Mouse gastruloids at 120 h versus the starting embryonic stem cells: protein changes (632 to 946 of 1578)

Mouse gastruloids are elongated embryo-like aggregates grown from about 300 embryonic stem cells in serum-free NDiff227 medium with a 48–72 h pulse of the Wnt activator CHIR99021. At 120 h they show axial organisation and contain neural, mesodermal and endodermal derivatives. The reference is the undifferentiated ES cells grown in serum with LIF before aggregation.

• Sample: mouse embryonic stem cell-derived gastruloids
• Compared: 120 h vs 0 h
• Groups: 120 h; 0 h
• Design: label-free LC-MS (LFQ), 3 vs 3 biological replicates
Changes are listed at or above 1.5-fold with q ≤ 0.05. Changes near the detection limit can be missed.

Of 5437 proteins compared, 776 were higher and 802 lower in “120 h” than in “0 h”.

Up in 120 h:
Tubgcp3 (Gamma-tubulin complex component 3): 2.2-fold, 3/3 agree; Hddc2 (5'-deoxynucleotidase HDDC2): 2.2-fold, 3/3 agree; Tab1 (TGF-beta-activated kinase 1 and MAP3K7-binding protein 1): 2.2-fold, 3/3 agree; Wdr6 (tRNA (34-2'-O)-methyltransferase regulator WDR6): 2.2-fold, 3/3 agree; Phactr4 (Phosphatase and actin regulator 4): 2.2-fold, 3/3 agree; Bphl (Serine hydrolase BPHL): 2.2-fold, 3/3 agree; Grsf1 (G-rich sequence factor 1): 2.2-fold, 3/3 agree; Pigu (GPI-anchor transamidase component PIGU): 2.2-fold, 3/3 agree; Elp6 (Elongator complex protein 6): 2.2-fold, 3/3 agree; Cxadr (Coxsackievirus and adenovirus receptor homolog): 2.2-fold, 3/3 agree; Nipsnap3b (Protein NipSnap homolog 3B): 2.2-fold, 3/3 agree; Cnpy2 (Protein canopy homolog 2): 2.2-fold, 3/3 agree; Sh3kbp1 (SH3 domain-containing kinase-binding protein 1): 2.2-fold, 3/3 agree; Pacs1 (Phosphofurin acidic cluster sorting protein 1): 2.2-fold, 3/3 agree; Csk (Tyrosine-protein kinase CSK): 2.2-fold, 3/3 agree; H1-4 (Histone H1.4): 2.2-fold, 3/3 agree; Rab31 (Ras-related protein Rab-31): 2.2-fold, 3/3 agree; Fbxw8 (F-box/WD repeat-containing protein 8): 2.2-fold, 3/3 agree; Pccb (Propionyl-CoA carboxylase beta chain, mitochondrial): 2.2-fold, 3/3 agree; Slc38a1 (Sodium-coupled neutral amino acid symporter 1): 2.2-fold, 3/3 agree; Keap1 (Kelch-like ECH-associated protein 1): 2.1-fold, 3/3 agree.
Add3 (Gamma-adducin): 2.1-fold, 3/3 agree; Tia1 (Cytotoxic granule associated RNA binding protein TIA1): 2.1-fold, 3/3 agree; Rab34 (Ras-related protein Rab-34): 2.1-fold, 3/3 agree; Gsk3b (Glycogen synthase kinase-3 beta): 2.1-fold, 3/3 agree; Prkacb (cAMP-dependent protein kinase catalytic subunit beta): 2.1-fold, 3/3 agree; Nck2 (Cytoplasmic protein NCK2): 2.1-fold, 3/3 agree; Prkra (Interferon-inducible double-stranded RNA-dependent protein kinase activator A): 2.1-fold, 3/3 agree; Eri3 (ERI1 exoribonuclease 3): 2.1-fold, 3/3 agree; Poglut2 (Protein O-glucosyltransferase 2): 2.1-fold, 3/3 agree; Kti12 (Protein KTI12 homolog): 2.1-fold, 3/3 agree; Gnas (Guanine nucleotide-binding protein G(s) subunit alpha isoforms short): 2.1-fold, 3/3 agree; Srp14 (Signal recognition particle 14 kDa protein): 2.1-fold, 3/3 agree; Hspa13 (Heat shock 70 kDa protein 13): 2.1-fold, 3/3 agree; Dcaf7 (DDB1- and CUL4-associated factor 7): 2.1-fold, 3/3 agree; Tor1aip1 (Torsin-1A-interacting protein 1): 2.1-fold, 3/3 agree; Nanp (N-acylneuraminate-9-phosphatase): 2.1-fold, 3/3 agree; Ndrg3 (Protein NDRG3): 2.1-fold, 3/3 agree; Tsr2 (Pre-rRNA-processing protein TSR2 homolog): 2.1-fold, 3/3 agree; Ak3 (GTP:AMP phosphotransferase AK3, mitochondrial): 2.1-fold, 3/3 agree; Obsl1 (Obscurin-like protein 1): 2.1-fold, 3/3 agree; Wls (Protein wntless homolog): 2.1-fold, 3/3 agree.
Snrpe (Small nuclear ribonucleoprotein E): 2.1-fold, 3/3 agree; Hsd17b10 (3-hydroxyacyl-CoA dehydrogenase type-2): 2.1-fold, 3/3 agree; Alkbh8 (tRNA (carboxymethyluridine(34)-5-O)-methyltransferase ALKBH8): 2.1-fold, 3/3 agree; Bod1 (Biorientation of chromosomes in cell division protein 1): 2.1-fold, 3/3 agree; Dynll2 (Dynein light chain 2, cytoplasmic): 2.1-fold, 3/3 agree; Kat14 (Cysteine-rich protein 2-binding protein): 2.1-fold, 2/2 agree; H2bu2/H2bc26/H2bc21 (H2B.U histone 2): 2.1-fold, 3/3 agree; Cand2 (Cullin-associated NEDD8-dissociated protein 2): 2-fold, 3/3 agree; Anp32e (Acidic leucine-rich nuclear phosphoprotein 32 family member E): 2-fold, 3/3 agree; Casp3 (Caspase-3): 2-fold, 3/3 agree; Pctp (Phosphatidylcholine transfer protein): 2-fold, 3/3 agree; Hnrnpdl (Heterogeneous nuclear ribonucleoprotein D-like): 2-fold, 3/3 agree; Prkar2a (cAMP-dependent protein kinase type II-alpha regulatory subunit): 2-fold, 3/3 agree; Cap2 (Adenylyl cyclase-associated protein 2): 2-fold, 3/3 agree; Slc25a24 (Mitochondrial adenyl nucleotide antiporter SLC25A24): 2-fold, 3/3 agree; Akr7a2 (Aflatoxin B1 aldehyde reductase member 2): 2-fold, 3/3 agree; Gpx1 (Glutathione peroxidase 1): 2-fold, 3/3 agree; Ccnl1 (Cyclin-L1): 2-fold, 3/3 agree; Ergic1 (Endoplasmic reticulum-Golgi intermediate compartment protein 1): 2-fold, 3/3 agree; Cbr4 (3-oxoacyl-[acyl-carrier-protein] reductase): 2-fold, 3/3 agree; Usp11 (Ubiquitin carboxyl-terminal hydrolase 11): 2-fold, 3/3 agree.
Gpt2 (Alanine aminotransferase 2): 2-fold, 3/3 agree; Wdr37 (WD repeat-containing protein 37): 2-fold, 3/3 agree; Commd2 (COMM domain-containing protein 2): 2-fold, 3/3 agree; Cfap418 (Cilia- and flagella-associated protein 418): 2-fold, 3/3 agree; Dpysl3 (Dihydropyrimidinase-related protein 3): 2-fold, 3/3 agree; Fzd7 (Frizzled-7): 2-fold, 3/3 agree; Clk3 (Dual specificity protein kinase CLK3): 2-fold, 3/3 agree; Mrpl43 (Large ribosomal subunit protein mL43): 2-fold, 3/3 agree; Slc39a10 (Zinc transporter ZIP10): 2-fold, 3/3 agree; Slc25a10 (Mitochondrial dicarboxylate carrier): 2-fold, 3/3 agree; Fscn1 (Fascin): 2-fold, 3/3 agree; Aldh18a1 (Delta-1-pyrroline-5-carboxylate synthase): 2-fold, 3/3 agree; Tnrc6c (Trinucleotide repeat-containing gene 6C protein): 2-fold, 3/3 agree; Syne2 (Nesprin-2): 2-fold, 3/3 agree; Ptpa (Serine/threonine-protein phosphatase 2A activator): 2-fold, 3/3 agree; Hmgn2 (Non-histone chromosomal protein HMG-17): 2-fold, 3/3 agree; Ankrd10 (Ankyrin repeat domain-containing protein 10): 2-fold, 2/2 agree; Sufu (Suppressor of fused homolog): 2-fold, 3/3 agree; Nup210 (Nuclear pore membrane glycoprotein 210): 2-fold, 3/3 agree; Dcun1d1 (DCN1-like protein 1): 2-fold, 3/3 agree; Fgfr1 (Fibroblast growth factor receptor 1): 2-fold, 3/3 agree.
Maged2 (Melanoma-associated antigen D1): 2-fold, 3/3 agree; Gng5 (Guanine nucleotide-binding protein G(I)/G(S)/G(O) subunit gamma-5): 2-fold, 3/3 agree; Rtn1 (Reticulon-1): 2-fold, 3/3 agree; Fabp5 (Fatty acid-binding protein 5): 1.9-fold, 3/3 agree; Pcbp4 (Poly(rC)-binding protein 4): 1.9-fold, 3/3 agree; Snx9 (Sorting nexin-9): 1.9-fold, 3/3 agree; Ptms (Ptms protein): 1.9-fold, 3/3 agree; Map1b (Microtubule-associated protein 1B): 1.9-fold, 3/3 agree; Anp32a (Acidic leucine-rich nuclear phosphoprotein 32 family member A): 1.9-fold, 3/3 agree; Baz1b (Tyrosine-protein kinase BAZ1B): 1.9-fold, 3/3 agree; Sall1 (Sal-like protein 1): 1.9-fold, 3/3 agree; Lancl2 (LanC-like protein 2): 1.9-fold, 3/3 agree; Nf1 (Neurofibromin): 1.9-fold, 3/3 agree; Ptk7 (Inactive tyrosine-protein kinase 7): 1.9-fold, 3/3 agree; Mogs (Mannosyl-oligosaccharide glucosidase): 1.9-fold, 3/3 agree; Tdrd3 (Tudor domain-containing protein 3): 1.9-fold, 3/3 agree; Mmgt1 (ER membrane protein complex subunit 5): 1.9-fold, 3/3 agree; Dhrs4 (Dehydrogenase/reductase SDR family member 4): 1.9-fold, 3/3 agree; Farp1 (FERM, ARHGEF and pleckstrin domain-containing protein 1): 1.9-fold, 3/3 agree; Pcca (Propionyl-CoA carboxylase alpha chain, mitochondrial): 1.9-fold, 3/3 agree; Hnrnpa0 (Heterogeneous nuclear ribonucleoprotein A0): 1.9-fold, 3/3 agree.
Phf10 (PHD finger protein 10): 1.9-fold, 3/3 agree; Stk39 (STE20/SPS1-related proline-alanine-rich protein kinase): 1.9-fold, 3/3 agree; Pithd1 (PITH domain-containing protein 1): 1.9-fold, 3/3 agree; Ftl1 (Ferritin light chain 1): 1.9-fold, 3/3 agree; H1-1 (Histone H1.1): 1.9-fold, 3/3 agree; Bin1 (Myc box-dependent-interacting protein 1): 1.9-fold, 3/3 agree; Ppp1r14b (Protein phosphatase 1 regulatory subunit 14B): 1.9-fold, 3/3 agree; Nudt21 (Cleavage and polyadenylation specificity factor subunit 5): 1.9-fold, 3/3 agree; Parva (Alpha-parvin): 1.9-fold, 3/3 agree; Itsn1 (Intersectin-1): 1.9-fold, 3/3 agree; Pard3 (Partitioning defective 3 homolog): 1.9-fold, 3/3 agree; Pomp (Proteasome maturation protein): 1.9-fold, 3/3 agree; Gm20509 (Predicted gene 20509): 1.9-fold, 3/3 agree; Arhgef40 (Rho guanine nucleotide exchange factor 40): 1.9-fold, 3/3 agree; Hmg20a (High mobility group protein 20A): 1.9-fold, 3/3 agree; Nme2 (Nucleoside diphosphate kinase B): 1.9-fold, 3/3 agree; Nnt (NAD(P) transhydrogenase, mitochondrial): 1.9-fold, 3/3 agree; Phf6 (PHD finger protein 6): 1.9-fold, 3/3 agree; Srp54 (Signal recognition particle subunit SRP54): 1.9-fold, 3/3 agree; Snx12 (Sorting nexin-12): 1.9-fold, 3/3 agree; Ifrd1 (Interferon-related developmental regulator 1): 1.9-fold, 3/3 agree.
H1-3 (Histone H1.3): 1.9-fold, 3/3 agree; Cbx5 (Chromobox protein homolog 5): 1.9-fold, 3/3 agree; Pclaf (PCNA-associated factor): 1.9-fold, 3/3 agree; Nfkb1 (Nuclear factor NF-kappa-B p105 subunit): 1.9-fold, 3/3 agree; Erlec1 (Endoplasmic reticulum lectin 1): 1.9-fold, 3/3 agree; Prpf39 (Pre-mRNA-processing factor 39): 1.9-fold, 3/3 agree; H1-2 (Histone H1.2): 1.8-fold, 3/3 agree; Pdcd4 (Programmed cell death protein 4): 1.8-fold, 3/3 agree; Ubqln2 (Ubiquilin-2): 1.8-fold, 3/3 agree; Col18a1 (Collagen alpha-1(XVIII) chain): 1.8-fold, 3/3 agree; Hsd17b12 (Very-long-chain 3-oxoacyl-CoA reductase): 1.8-fold, 3/3 agree; Ccnd1 (G1/S-specific cyclin-D1): 1.8-fold, 3/3 agree; Mvk (Mevalonate kinase): 1.8-fold, 3/3 agree; Vdac3 (Non-selective voltage-gated ion channel VDAC3): 1.8-fold, 3/3 agree; Slc31a1 (High affinity copper uptake protein 1): 1.8-fold, 3/3 agree; Tbc1d5 (TBC1 domain family member 5): 1.8-fold, 3/3 agree; Srsf5 (Serine/arginine-rich splicing factor 5): 1.8-fold, 3/3 agree; Grcc10 (Protein C10): 1.8-fold, 3/3 agree; Slc25a4 (ADP/ATP translocase 1): 1.8-fold, 3/3 agree; Tmx1 (Thioredoxin-related transmembrane protein 1): 1.8-fold, 3/3 agree; Pcgf2 (Polycomb group RING finger protein 2): 1.8-fold, 3/3 agree.
Mmtag2 (Multiple myeloma tumor-associated protein 2 homolog): 1.8-fold, 3/3 agree; Tmpo (Lamina-associated polypeptide 2, isoforms alpha/zeta): 1.8-fold, 3/3 agree; Ldb1 (LIM domain-binding protein 1): 1.8-fold, 3/3 agree; Ptov1 (Prostate tumor-overexpressed gene 1 protein homolog): 1.8-fold, 3/3 agree; Eif4g3 (Eukaryotic translation initiation factor 4 gamma 3): 1.8-fold, 3/3 agree; Strn (Striatin): 1.8-fold, 3/3 agree; Cep170 (Centrosomal protein of 170 kDa): 1.8-fold, 3/3 agree.

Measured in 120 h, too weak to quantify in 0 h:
Cyp4f16 (Cytochrome P450 CYP4F16): 3/3 replicates; Msantd3 (Myb/SANT-like DNA-binding domain-containing protein 3): 3/3 replicates; Tpst1 (Protein-tyrosine sulfotransferase 1): 3/3 replicates; Casp8 (Caspase-8): 3/3 replicates; Zmynd11 (Zinc finger MYND domain-containing protein 11): 3/3 replicates; Tradd (Tumor necrosis factor receptor type 1-associated DEATH domain protein): 3/3 replicates; Shf (SH2 domain-containing adapter protein F): 3/3 replicates.

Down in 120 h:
Cast (Calpastatin): 2.7-fold, 3/3 agree; Dsp (Desmoplakin): 2.7-fold, 3/3 agree; Rbpj (Recombining binding protein suppressor of hairless): 2.7-fold, 3/3 agree; Hagh (Hydroxyacylglutathione hydrolase, mitochondrial): 2.7-fold, 3/3 agree; Mgme1 (Mitochondrial genome maintenance exonuclease 1): 2.7-fold, 3/3 agree; Akr1b8 (Aldose reductase-related protein 2): 2.7-fold, 3/3 agree; Castor1 (Cytosolic arginine sensor for mTORC1 subunit 1): 2.6-fold, 3/3 agree; Vat1 (Synaptic vesicle membrane protein VAT-1 homolog): 2.6-fold, 3/3 agree.
Dcaf4 (DDB1- and CUL4-associated factor 4): 2.6-fold, 3/3 agree; Arl6ip5 (PRA1 family protein 3): 2.6-fold, 2/2 agree; Gtse1 (G2 and S phase-expressed protein 1): 2.6-fold, 3/3 agree; Mastl (Serine/threonine-protein kinase greatwall): 2.6-fold, 3/3 agree; Plekhf1 (Pleckstrin homology domain-containing family F member 1): 2.6-fold, 3/3 agree; Gab1 (GRB2-associated-binding protein 1): 2.6-fold, 3/3 agree; Tfe3 (Transcription factor E3): 2.6-fold, 3/3 agree; Slc27a2 (Long-chain fatty acid transport protein 2): 2.6-fold, 2/2 agree.
Ccdc117 (Coiled-coil domain-containing protein 117): 2.6-fold, 3/3 agree; Tigar (Fructose-2,6-bisphosphatase TIGAR): 2.6-fold, 3/3 agree; Kif14 (Kinesin-like protein KIF14): 2.6-fold, 2/2 agree; Anxa7 (Annexin A7): 2.6-fold, 3/3 agree; Psme2 (Proteasome activator complex subunit 2): 2.6-fold, 3/3 agree; Praf2 (PRA1 family protein 2): 2.6-fold, 3/3 agree; Myo6 (Unconventional myosin-VI): 2.5-fold, 3/3 agree; Ckap2 (Cytoskeleton-associated protein 2): 2.5-fold, 3/3 agree.
Nhsl3 (NHS-like protein 3): 2.5-fold, 3/3 agree; Sec61g (Protein transport protein Sec61 subunit gamma): 2.5-fold, 3/3 agree; Ina (Alpha-internexin): 2.5-fold, 2/2 agree; Setx (Probable helicase senataxin): 2.5-fold, 3/3 agree; Slc29a1 (Equilibrative nucleoside transporter 1): 2.5-fold, 3/3 agree; Ranbp17 (Ran-binding protein 17): 2.5-fold, 3/3 agree; Hook1 (Protein Hook homolog 1): 2.5-fold, 3/3 agree; Tefm (Transcription elongation factor, mitochondrial): 2.5-fold, 3/3 agree.
Mtmr7 (Phosphatidylinositol-3-phosphate phosphatase MTMR7): 2.5-fold, 3/3 agree; Mcl1 (Induced myeloid leukemia cell differentiation protein Mcl-1 homolog): 2.5-fold, 3/3 agree; Map4k4 (Mitogen-activated protein kinase kinase kinase kinase 4): 2.5-fold, 3/3 agree; Kif13b (Kinesin-like protein): 2.5-fold, 3/3 agree; Kctd17 (Potassium channel tetramerisation domain containing 17): 2.4-fold, 2/2 agree; Vwa5a (von Willebrand factor A domain-containing protein 5A): 2.4-fold, 3/3 agree; Lemd3 (Inner nuclear membrane protein Man1): 2.4-fold, 3/3 agree; Zc3h8 (Zinc finger CCCH domain-containing protein 8): 2.4-fold, 3/3 agree.
Grpel2 (GrpE protein homolog 2, mitochondrial): 2.4-fold, 3/3 agree; Jmjd1c (Probable JmjC domain-containing histone demethylation protein 2C): 2.4-fold, 3/3 agree; Sash1 (SAM and SH3 domain-containing protein 1): 2.4-fold, 2/2 agree; Mindy1 (Ubiquitin carboxyl-terminal hydrolase MINDY-1): 2.4-fold, 2/2 agree; Srpra (Signal recognition particle receptor subunit alpha): 2.4-fold, 3/3 agree; Carnmt1 (Carnosine N-methyltransferase): 2.4-fold, 3/3 agree; Jade1 (Protein Jade-1): 2.4-fold, 3/3 agree; Psme1 (Proteasome activator complex subunit 1): 2.3-fold, 3/3 agree.
Atox1 (Copper transport protein ATOX1): 2.3-fold, 3/3 agree; Anpep (Aminopeptidase N): 2.3-fold, 3/3 agree; Cbr3 (Carbonyl reductase [NADPH] 3): 2.3-fold, 3/3 agree; Hk1 (Hexokinase-1): 2.3-fold, 3/3 agree; Morc3 (MORC family CW-type zinc finger protein 3): 2.3-fold, 3/3 agree; Bcar1 (Breast cancer anti-estrogen resistance protein 1): 2.3-fold, 3/3 agree; H2-K1 (H-2 class I histocompatibility antigen, K-B alpha chain): 2.3-fold, 3/3 agree; Pex16 (Peroxisomal membrane protein PEX16): 2.3-fold, 3/3 agree.
Resf1 (Retroelement silencing factor 1): 2.3-fold, 3/3 agree; Nusap1 (Nucleolar and spindle-associated protein 1): 2.3-fold, 3/3 agree; Bcat2 (Branched-chain-amino-acid aminotransferase, mitochondrial): 2.3-fold, 3/3 agree; Kif5c (Kinesin heavy chain isoform 5C): 2.3-fold, 2/2 agree; Ncoa3 (Nuclear receptor coactivator 3): 2.3-fold, 3/3 agree; Tpd52 (Tumor protein D52): 2.3-fold, 3/3 agree; Tjp2 (Tight junction protein 2): 2.3-fold, 3/3 agree; Dab2 (Disabled homolog 2): 2.3-fold, 2/2 agree.
Ralbp1 (RalA-binding protein 1): 2.3-fold, 3/3 agree; Cnn1 (Calponin-1): 2.3-fold, 3/3 agree; Echdc2 (Enoyl-CoA hydratase domain-containing protein 2, mitochondrial): 2.3-fold, 3/3 agree; Aurka (Aurora kinase A): 2.3-fold, 3/3 agree; Thy1 (Thy-1 membrane glycoprotein): 2.3-fold, 3/3 agree; Gng2 (Guanine nucleotide-binding protein G(I)/G(S)/G(O) subunit gamma-2): 2.3-fold, 3/3 agree; Bdh1 (D-beta-hydroxybutyrate dehydrogenase, mitochondrial): 2.3-fold, 3/3 agree; Dstn (Destrin): 2.3-fold, 3/3 agree.
Ehd1 (EH domain-containing protein 1): 2.2-fold, 3/3 agree; Espl1 (Separin): 2.2-fold, 3/3 agree; Tagln2 (Transgelin-2): 2.2-fold, 3/3 agree; Atl2 (Atlastin-2): 2.2-fold, 3/3 agree; Usp48 (Ubiquitin carboxyl-terminal hydrolase 48): 2.2-fold, 3/3 agree; Acadvl (Very long-chain specific acyl-CoA dehydrogenase, mitochondrial): 2.2-fold, 3/3 agree; Vps13a (Intermembrane lipid transfer protein VPS13A): 2.2-fold, 2/2 agree; Erap1 (Endoplasmic reticulum aminopeptidase 1): 2.2-fold, 3/3 agree.
Traf4 (TNF receptor-associated factor 4): 2.2-fold, 2/2 agree; Zfp217 (Zinc finger protein 217): 2.2-fold, 3/3 agree; Slc44a1 (Choline transporter-like protein 1): 2.2-fold, 3/3 agree; Nqo1 (NAD(P)H dehydrogenase [quinone] 1): 2.2-fold, 3/3 agree; Rras2 (Ras-related protein R-Ras2): 2.2-fold, 3/3 agree; Bclaf3 (BCLAF1 and THRAP3 family member 3): 2.2-fold, 3/3 agree; Map4 (Microtubule-associated protein 4): 2.2-fold, 3/3 agree; Dock6 (Dedicator of cytokinesis protein 6): 2.2-fold, 3/3 agree.
Prkci (Protein kinase C iota type): 2.2-fold, 3/3 agree; Ccnb1 (G2/mitotic-specific cyclin-B1): 2.2-fold, 3/3 agree; Pnpla6 (Patatin-like phospholipase domain-containing protein 6): 2.2-fold, 3/3 agree; Sun1 (SUN domain-containing protein 1): 2.2-fold, 3/3 agree; Sbno1 (Protein strawberry notch homolog 1): 2.2-fold, 3/3 agree; Rlim (E3 ubiquitin-protein ligase RLIM): 2.2-fold, 3/3 agree; Isyna1 (Inositol-3-phosphate synthase 1): 2.1-fold, 3/3 agree; Rabggta (Geranylgeranyl transferase type-2 subunit alpha): 2.1-fold, 3/3 agree.
Gltp (Glycolipid transfer protein): 2.1-fold, 3/3 agree; Ezr (Ezrin): 2.1-fold, 3/3 agree; Tomm34 (Mitochondrial import receptor subunit TOM34): 2.1-fold, 3/3 agree; Vasp (Vasodilator-stimulated phosphoprotein): 2.1-fold, 3/3 agree; Gstm1 (Glutathione S-transferase Mu 1): 2.1-fold, 3/3 agree; Stxbp1 (Syntaxin-binding protein 1): 2.1-fold, 3/3 agree; Eps15 (Epidermal growth factor receptor substrate 15): 2.1-fold, 3/3 agree; Bub1 (Mitotic checkpoint serine/threonine-protein kinase BUB1): 2.1-fold, 3/3 agree.
Prune1 (Exopolyphosphatase PRUNE1): 2.1-fold, 3/3 agree; Igf2r (Cation-independent mannose-6-phosphate receptor): 2.1-fold, 3/3 agree; Txlng (Gamma-taxilin): 2.1-fold, 3/3 agree; Baz2a (Bromodomain adjacent to zinc finger domain protein 2A): 2.1-fold, 3/3 agree; Fpgs (Folylpolyglutamate synthase, mitochondrial): 2.1-fold, 3/3 agree; Acadm (Medium-chain specific acyl-CoA dehydrogenase, mitochondrial): 2.1-fold, 3/3 agree; Ttf1 (Transcription termination factor 1): 2.1-fold, 3/3 agree; S100a11 (Protein S100-A11): 2.1-fold, 3/3 agree.
Eif2d (Eukaryotic translation initiation factor 2D): 2.1-fold, 3/3 agree; Tmem63b (Mechanosensitive cation channel TMEM63B): 2.1-fold, 3/3 agree; Kif1a (Kinesin-like protein KIF1A): 2.1-fold, 3/3 agree; Ect2 (Protein ECT2): 2.1-fold, 3/3 agree; Uso1 (General vesicular transport factor p115): 2.1-fold, 3/3 agree; Incenp (Inner centromere protein): 2.1-fold, 3/3 agree; Hirip3 (HIRA-interacting protein 3): 2.1-fold, 3/3 agree; Impdh1 (Inosine-5'-monophosphate dehydrogenase 1): 2.1-fold, 3/3 agree.
Hprt1 (Hypoxanthine-guanine phosphoribosyltransferase): 2.1-fold, 3/3 agree; Decr2 (Peroxisomal 2,4-dienoyl-CoA reductase [(3E)-enoyl-CoA-producing]): 2.1-fold, 2/2 agree; Blvrb (Flavin reductase (NADPH)): 2-fold, 3/3 agree; Anxa6 (Annexin): 2-fold, 3/3 agree; Csrp2 (Cysteine and glycine-rich protein 2): 2-fold, 3/3 agree; Trip12 (E3 ubiquitin-protein ligase TRIP12): 2-fold, 3/3 agree; Znf451 (E3 SUMO-protein ligase ZNF451): 2-fold, 3/3 agree; Usp38 (Ubiquitin carboxyl-terminal hydrolase 38): 2-fold, 3/3 agree.
Upf3b (UPF3 regulator of nonsense transcripts homolog B (yeast)): 2-fold, 3/3 agree; Rps6ka1 (Ribosomal protein S6 kinase alpha-1): 2-fold, 3/3 agree; Tns3 (Tensin-3): 2-fold, 3/3 agree; Zfpl1 (Zinc finger protein-like 1): 2-fold, 3/3 agree; Odf2 (Outer dense fiber protein 2): 2-fold, 3/3 agree; Ifrd2 (Interferon-related developmental regulator 2): 2-fold, 3/3 agree; Enah (Protein enabled homolog): 2-fold, 3/3 agree; Lrpap1 (Alpha-2-macroglobulin receptor-associated protein): 2-fold, 3/3 agree.
Esyt1 (Extended synaptotagmin-1): 2-fold, 3/3 agree; Kank2 (KN motif and ankyrin repeat domain-containing protein 2): 2-fold, 3/3 agree; Ttk (Dual specificity protein kinase TTK): 2-fold, 3/3 agree; Akap1 (A-kinase anchor protein 1, mitochondrial): 2-fold, 3/3 agree; Vcl (Vinculin): 2-fold, 3/3 agree; Fhip1b (FHF complex subunit HOOK-interacting protein 1B): 2-fold, 3/3 agree; Plcg2 (1-phosphatidylinositol 4,5-bisphosphate phosphodiesterase gamma-2): 2-fold, 3/3 agree; Irf2bpl (Probable E3 ubiquitin-protein ligase IRF2BPL): 2-fold, 3/3 agree.
Slc12a4 (Solute carrier family 12 member 4): 2-fold, 3/3 agree; Itpk1 (Inositol-tetrakisphosphate 1-kinase): 2-fold, 3/3 agree; Kdm5b (Lysine-specific demethylase 5B): 2-fold, 3/3 agree; Cbs (Cystathionine beta-synthase): 2-fold, 3/3 agree; Sec24d (SEC24 homolog D, COPII coat complex component): 2-fold, 3/3 agree; Rnf138 (E3 ubiquitin-protein ligase RNF138): 1.9-fold, 3/3 agree; Cdca3 (Cell division cycle-associated protein 3): 1.9-fold, 3/3 agree; Gmpr (GMP reductase 1): 1.9-fold, 2/2 agree.
Rp2 (Protein XRP2): 1.9-fold, 3/3 agree; Mms22l (Protein MMS22-like): 1.9-fold, 3/3 agree.